Title: Caenorhabditis elegans brap-2 (BRCA1-associated protein homolog 2)

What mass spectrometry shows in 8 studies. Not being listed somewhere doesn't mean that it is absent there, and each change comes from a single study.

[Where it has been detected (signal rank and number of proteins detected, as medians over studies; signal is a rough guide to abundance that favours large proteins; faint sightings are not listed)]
- young adult  #2500 of 5400 (1 study)
- whole animal  #3000 of 5000 (3 studies, 2500 to 3500)
- whole organism  #3000 of 4800 (2 studies, 2800 to 3300)

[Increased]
- soluble fraction of lysate from non-synchronized hsp-17 deletion Caenorhabditis elegans heated at 37 °C | added Sip1 vs no added chaperone | 1.5x (n=4)

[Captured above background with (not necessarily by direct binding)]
- streptavidin pull-downs from Caenorhabditis elegans worms | UFD-3 TurboID pull-down vs no TurboID control | quantified only in UFD-3 TurboID (n=3)

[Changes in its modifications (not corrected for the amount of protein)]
- K378 ubiquitination (diGly remnant on lysine) (Q95QN6): whole day-5 adult Caenorhabditis elegans worms | rpn-6 RNAi vs empty-vector RNAi | 3x higher (n=3)